== CKX4 (Cytokinin dehydrogenase 4), Arabidopsis thaliana ==

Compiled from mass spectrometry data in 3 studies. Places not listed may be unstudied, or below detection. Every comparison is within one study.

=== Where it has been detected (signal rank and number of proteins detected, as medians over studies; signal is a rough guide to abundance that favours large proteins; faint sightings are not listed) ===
  leaf	rank 1600 of 4300 (1 study)
  leaf epidermis	rank 1800 of 3700 (1 study)
  leaf epidermis (Arabidopsis thaliana with Fusarium graminearum)	rank 2400 of 3600 (1 study)
  whole plant	rank 4300 of 10000 (1 study)